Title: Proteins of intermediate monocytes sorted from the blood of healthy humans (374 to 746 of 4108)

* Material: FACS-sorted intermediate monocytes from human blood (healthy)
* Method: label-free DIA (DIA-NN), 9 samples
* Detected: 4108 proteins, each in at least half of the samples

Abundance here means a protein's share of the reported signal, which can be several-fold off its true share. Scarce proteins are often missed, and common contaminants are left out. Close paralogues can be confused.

* CYCS [P99999]	0.029%
* PSMB1 [P20618]	0.029%
* LYN [P07948]	0.029%
* PRKDC [P78527]	0.029%
* SERPINB6 [P35237]	0.029%
* HM13 [Q8TCT9]	0.029%
* ECH1 [Q13011]	0.029%
* HK3 [P52790]	0.029%
* PRKAR1A [P10644]	0.029%
* VAMP8 [Q9BV40]	0.029%
* DEFA1/DEFA3 [P59665]	0.029%
* GPX1 [P07203]	0.029%
* CNPY3 [Q9BT09]	0.028%
* PLBD1 [Q6P4A8]	0.028%
* RALY [Q9UKM9]	0.028%
* MATR3 [P43243]	0.028%
* CCDC47 [Q96A33]	0.028%
* DDX17 [Q92841]	0.028%
* KHDRBS1 [Q07666]	0.028%
* PDIA6 [Q15084]	0.028%
* THBS1 [P07996]	0.028%
* BCLAF1 [Q9NYF8]	0.028%
* RPLP0 [P05388]	0.028%
* COX4I1 [P13073]	0.028%
* RAB5C [P51148]	0.028%
* TSPO [P30536]	0.028%
* RPS27A [P62979]	0.028%
* RPS17 [P08708]	0.027%
* EWSR1 [Q01844]	0.027%
* RPS23 [P62266]	0.027%
* DSP [P15924]	0.027%
* EIF4A2 [Q14240]	0.027%, found in 8 of 9
* CBX3 [Q13185]	0.027%
* HNRNPL [P14866]	0.027%
* LRRC59 [Q96AG4]	0.027%
* CORO1C [Q9ULV4]	0.027%
* PNP [P00491]	0.027%
* RAB10 [P61026]	0.027%
* LSP1 [P33241]	0.027%
* COX6C [P09669]	0.027%
* HNRNPF [P52597]	0.027%
* GIMAP1 [Q8WWP7]	0.027%
* RPS28 [P62857]	0.027%
* SET [Q01105]	0.027%
* LMAN2 [Q12907]	0.027%
* MAPK1 [P28482]	0.027%
* IGHG1 [P01857]	0.027%
* CCT3 [P49368]	0.027%
* PLP2 [Q04941]	0.026%
* ATP6V1B1/ATP6V1B2 [P15313]	0.026%
* IFI16 [Q16666]	0.026%
* ATP6V1A [P38606]	0.026%
* HSPD1 [P10809]	0.026%
* ACO2 [Q99798]	0.026%
* CAPN2 [P17655]	0.026%
* DHX9 [Q08211]	0.026%
* TMT1A [Q9H8H3]	0.026%
* SLC25A11 [Q02978]	0.026%
* EIF3A [Q14152]	0.026%
* RPN1 [P04843]	0.026%
* AP2M1 [Q96CW1]	0.026%
* GANAB [Q14697]	0.026%
* ARRB1 [P49407]	0.026%
* CYRIB [Q9NUQ9]	0.026%
* AP2A1 [O95782]	0.025%
* DBNL [Q9UJU6]	0.025%
* YBX1 [P67809]	0.025%
* HLA-C [P10321]	0.025%
* SRSF6 [Q13247]	0.025%
* CES1 [P23141]	0.025%
* PSMC6 [P62333]	0.025%
* TXN [P10599]	0.025%
* C4BPA [P04003]	0.025%
* EIF4A3 [P38919]	0.025%
* CAPZA2 [P47755]	0.025%
* RPL36AL [Q969Q0]	0.025%
* SNRPD1 [P62314]	0.025%
* APOE [P02649]	0.025%
* RCC2 [Q9P258]	0.025%
* FAU [P62861]	0.025%
* FCER1G [P30273]	0.024%
* DHX15 [O43143]	0.024%
* RAB3D [O95716]	0.024%
* GLIPR2 [Q9H4G4]	0.024%
* ARHGEF1 [Q92888]	0.024%
* SLC25A4/SLC25A6 [P12235]	0.024%
* ARF5 [P84085]	0.024%
* RPAP3 [Q9H6T3]	0.024%
* EMC6 [Q9BV81]	0.024%, found in 8 of 9
* BLVRA [P53004]	0.024%
* MTDH [Q86UE4]	0.024%
* TPM3 [P06753]	0.024%
* ACADVL [P49748]	0.024%
* LRRC47 [Q8N1G4]	0.024%
* CS [O75390]	0.024%
* NCF2 [P19878]	0.024%
* RASAL3 [Q86YV0]	0.024%
* PABPC1 [P11940]	0.024%
* RHOC [P08134]	0.024%
* VAMP2/VAMP3 [P63027]	0.024%
* NACA [E9PAV3]	0.024%
* PTBP1 [P26599]	0.023%
* SND1 [Q7KZF4]	0.023%
* LIMS1 [P48059]	0.023%
* EIF4A1 [P60842]	0.023%
* STXBP2 [Q15833]	0.023%
* APOB [P04114]	0.023%
* RBM39 [Q14498]	0.023%
* NARS1 [O43776]	0.023%
* ACTN4 [O43707]	0.023%
* MYO1G [B0I1T2]	0.023%
* SHMT2 [P34897]	0.023%
* RTCB [Q9Y3I0]	0.023%
* UQCRC2 [P22695]	0.023%
* HMGN2 [P05204]	0.023%, found in 8 of 9
* PSMA2 [P25787]	0.023%
* LGALS3 [P17931]	0.023%
* SERPINB8 [P50452]	0.022%
* WASF2 [Q9Y6W5]	0.022%
* TMSB10 [P63313]	0.022%
* NDUFS3 [O75489]	0.022%
* PHB2 [Q99623]	0.022%
* UBE2M [P61081]	0.022%
* ADH5 [P11766]	0.022%
* HMGN1 [P05114]	0.022%
* RPS10 [P46783]	0.022%
* ARAP1 [Q96P48]	0.022%
* GOT2 [P00505]	0.022%
* RASGRP2 [Q7LDG7]	0.022%
* PRDX6 [P30041]	0.021%
* DYNC1H1 [Q14204]	0.021%
* TWF2 [Q6IBS0]	0.021%
* AHCY [P23526]	0.021%
* ACLY [P53396]	0.021%
* SARNP [P82979]	0.021%
* CYB5R3 [P00387]	0.021%
* VDAC3 [Q9Y277]	0.021%
* RSU1 [Q15404]	0.021%
* RPL26 [P61254]	0.021%
* HSD17B10 [Q99714]	0.021%
* NRAS/KRAS [P01111]	0.021%
* XRN2 [Q9H0D6]	0.021%
* PSMB4 [P28070]	0.021%
* PSAP [P07602]	0.021%
* PECAM1 [P16284]	0.021%
* RPL38 [P63173]	0.021%
* STRBP [Q96SI9]	0.02%, found in 7 of 9
* EDF1 [O60869]	0.02%
* RAB6A [P20340]	0.02%
* ACTN1 [P12814]	0.02%
* TOP1 [P11387]	0.02%
* PSMB8 [P28062]	0.02%
* APMAP [Q9HDC9]	0.02%
* LGALS7 [P47929]	0.02%, found in 8 of 9
* GNB1 [P62873]	0.02%
* U2SURP [O15042]	0.02%
* RAD21 [O60216]	0.02%
* PPBP [P02775]	0.02%
* THRAP3 [Q9Y2W1]	0.02%
* STOM [P27105]	0.02%
* EML4 [Q9HC35]	0.02%
* SNX2 [O60749]	0.02%
* RAP1A [P62834]	0.02%
* FKBP3 [Q00688]	0.02%
* SH3KBP1 [Q96B97]	0.02%
* GIMAP4 [Q9NUV9]	0.02%
* HSD17B4 [P51659]	0.02%
* SLC25A6 [P12236]	0.02%
* UQCRFS1 [P47985]	0.02%
* GMFG [O60234]	0.02%
* TES [Q9UGI8]	0.02%
* PCYOX1 [Q9UHG3]	0.019%, found in 8 of 9
* ATP2A2 [P16615]	0.019%
* PFKL [P17858]	0.019%
* VARS1 [P26640]	0.019%
* ROCK1 [Q13464]	0.019%
* DOCK2 [Q92608]	0.019%
* GNB2 [P62879]	0.019%
* DIAPH1 [O60610]	0.019%
* AKR1B1 [P15121]	0.019%, found in 8 of 9
* PKLR [P30613]	0.019%
* XPO1 [O14980]	0.019%
* NCF4 [Q15080]	0.019%
* CTSH [P09668]	0.019%
* HNRNPUL1 [Q9BUJ2]	0.019%
* NSUN2 [Q08J23]	0.019%
* SUCLG1 [P53597]	0.019%
* BIN2 [Q9UBW5]	0.019%
* PYGL [P06737]	0.019%
* SEPTIN2 [Q15019]	0.019%
* ANKFY1 [Q9P2R3]	0.019%, found in 8 of 9
* HLA-B [P01889]	0.019%
* EIF2S1 [P05198]	0.019%
* GSR [P00390]	0.019%
* SNRPA [P09012]	0.019%
* LUC7L2 [Q9Y383]	0.019%
* ITGAM [P11215]	0.018%
* SEPTIN7 [Q16181]	0.018%
* VAV1 [P15498]	0.018%
* CPVL [Q9H3G5]	0.018%
* SERPINB10 [P48595]	0.018%
* NNT [Q13423]	0.018%
* FGA [P02671]	0.018%
* RAB11B [Q15907]	0.018%
* EIF5A [P63241]	0.018%
* EIF4H [Q15056]	0.018%
* ANXA4 [P09525]	0.018%
* PRKACA/PRKACB [P17612]	0.018%
* ALDH9A1 [P49189]	0.018%
* CCT6A [P40227]	0.018%
* TOR1AIP1 [Q5JTV8]	0.018%
* COPA [P53621]	0.018%
* MLEC [Q14165]	0.018%
* NCKAP1L [P55160]	0.018%
* PRDX3 [P30048]	0.018%
* ACAA2 [P42765]	0.018%
* HNRNPA0 [Q13151]	0.018%
* HPRT1 [P00492]	0.018%
* TAF15 [Q92804]	0.018%
* LAMP1 [P11279]	0.018%
* RBM8A [Q9Y5S9]	0.018%
* ANP32B [Q92688]	0.018%
* CHD4 [Q14839]	0.018%
* SLC2A3 [P11169]	0.018%
* ARHGEF2 [Q92974]	0.018%
* SSBP1 [Q04837]	0.018%
* DLD [P09622]	0.018%
* U2AF2 [P26368]	0.018%
* QARS1 [P47897]	0.018%
* CPT1A [P50416]	0.018%
* DNM2 [P50570]	0.018%
* TMX1 [Q9H3N1]	0.018%
* RAB2A [P61019]	0.018%
* RDX [P35241]	0.018%
* HSPA4 [P34932]	0.018%
* PSME1 [Q06323]	0.018%
* HYOU1 [Q9Y4L1]	0.017%
* SPCS2 [Q15005]	0.017%
* SUN2 [Q9UH99]	0.017%
* HARS1 [P12081]	0.017%
* RPN2 [P04844]	0.017%
* ARL8B [Q9NVJ2]	0.017%
* HNRNPAB [Q99729]	0.017%
* ATP5MF [P56134]	0.017%
* ARRB2 [P32121]	0.017%
* AK2 [P54819]	0.017%
* ALDOC [P09972]	0.017%
* GBP1 [P32455]	0.017%
* ALOX5 [P09917]	0.017%
* OXSR1 [O95747]	0.017%
* FN1 [P02751]	0.017%
* EIF2S2 [P20042]	0.017%
* PRAM1 [Q96QH2]	0.017%
* LMNA [P02545]	0.017%
* ACTR1B/ACTR1A [P42025]	0.017%
* PPP6R2 [O75170]	0.017%, found in 8 of 9
* HMGN4 [O00479]	0.017%
* SF3B2 [Q13435]	0.017%
* ARCN1 [P48444]	0.017%
* KTN1 [Q86UP2]	0.017%
* PSMA3 [P25788]	0.017%
* DAZAP1 [Q96EP5]	0.017%
* ECHS1 [P30084]	0.017%
* EIF6 [P56537]	0.017%
* SERPINF2 [P08697]	0.017%
* ETFA [P13804]	0.017%
* NAMPT [P43490]	0.017%
* GSTK1 [Q9Y2Q3]	0.017%
* EIF3C [Q99613]	0.016%
* BAX [Q07812]	0.016%
* AIFM1 [O95831]	0.016%
* ARF6 [P62330]	0.016%
* SDHA [P31040]	0.016%
* RAB27A [P51159]	0.016%
* EFTUD2 [Q15029]	0.016%
* SNRPB/SNRPN [P14678]	0.016%
* ITGB3 [P05106]	0.016%
* RPS15 [P62841]	0.016%
* MYL6 [P60660]	0.016%
* DKC1 [O60832]	0.016%
* ACADM [P11310]	0.016%
* GYG1 [P46976]	0.016%
* TCOF1 [Q13428]	0.016%
* AIF1 [P55008]	0.016%
* RPS6KA3 [P51812]	0.016%
* FEN1 [P39748]	0.016%
* ATIC [P31939]	0.016%
* PSMC1 [P62191]	0.016%
* PSMC5 [P62195]	0.016%
* ATP5MG [O75964]	0.016%
* ITGAX [P20702]	0.016%
* DDOST [P39656]	0.016%
* TCP1 [P17987]	0.016%
* PRKCD [Q05655]	0.016%
* LYAR [Q9NX58]	0.016%
* TMED10 [P49755]	0.016%
* MT-CO2 [P00403]	0.016%
* SEPTIN6 [Q14141]	0.016%
* TRAP1 [Q12931]	0.016%
* SEPTIN1 [Q8WYJ6]	0.016%
* SSR4 [P51571]	0.016%
* SERBP1 [Q8NC51]	0.016%
* SNX6 [Q9UNH7]	0.016%
* AFP [P02771]	0.016%
* PSME2 [Q9UL46]	0.016%
* PRPF19 [Q9UMS4]	0.015%
* PHGDH [O43175]	0.015%
* IGKC [P01834]	0.015%
* ADSS2 [P30520]	0.015%
* RPS21 [P63220]	0.015%
* LAP3 [P28838]	0.015%
* STAT1 [P42224]	0.015%
* SF3B1 [O75533]	0.015%
* API5 [Q9BZZ5]	0.015%
* SRRM1 [Q8IYB3]	0.015%
* SERPINC1 [P01008]	0.015%
* EEA1 [Q15075]	0.015%
* YWHAH [Q04917]	0.015%
* PSMD14 [O00487]	0.015%, found in 7 of 9
* C4A/C4B [P0C0L4]	0.015%
* ARHGAP45 [Q92619]	0.015%
* PAFAH1B1 [P43034]	0.015%
* NAP1L1 [P55209]	0.015%
* CBR1 [P16152]	0.015%
* SEPTIN9 [Q9UHD8]	0.015%
* NUMA1 [Q14980]	0.015%
* CORO7 [P57737]	0.015%
* PLIN3 [O60664]	0.015%
* CD44 [P16070]	0.015%
* ANXA11 [P50995]	0.015%
* SERPINF1 [P36955]	0.015%
* CHMP4B [Q9H444]	0.015%
* EIF3D [O15371]	0.015%
* ARHGAP25 [P42331]	0.015%
* ANP32A [P39687]	0.015%
* SAFB [Q15424]	0.015%
* REEP5 [Q00765]	0.015%
* PLCG2 [P16885]	0.015%
* COPB1 [P53618]	0.015%
* VAT1 [Q99536]	0.015%
* SNRPA1 [P09661]	0.015%
* RBM25 [P49756]	0.015%
* SARS1 [P49591]	0.014%
* SYK [P43405]	0.014%
* PEPD [P12955]	0.014%
* DOK2 [O60496]	0.014%
* ESYT1 [Q9BSJ8]	0.014%
* APEH [P13798]	0.014%
* CALM1/CALM2/CALM3 [P0DP23]	0.014%
* SLC25A24 [Q6NUK1]	0.014%
* STT3B [Q8TCJ2]	0.014%
* TM9SF4 [Q92544]	0.014%
* TOP2B [Q02880]	0.014%
* GIMAP8 [Q8ND71]	0.014%
* APRT [P07741]	0.014%
* CCT2 [P78371]	0.014%
* RAB8A [P61006]	0.014%
* ISG15 [P05161]	0.014%
* FABP5 [Q01469]	0.014%
* SKAP2 [O75563]	0.014%
* GRB2 [P62993]	0.014%
* PPP1CA [P62136]	0.014%
* SF3B3 [Q15393]	0.014%
* CD47 [Q08722]	0.014%
* GNS [P15586]	0.014%
* AMPD2 [Q01433]	0.014%
* SNRNP200 [O75643]	0.014%
* DNAJB11 [Q9UBS4]	0.014%
* EIF2S3 [P41091]	0.014%
* SEC61B [P60468]	0.014%
* EIF4G1 [Q04637]	0.014%
* ZNF207 [O43670]	0.014%
* F2 [P00734]	0.014%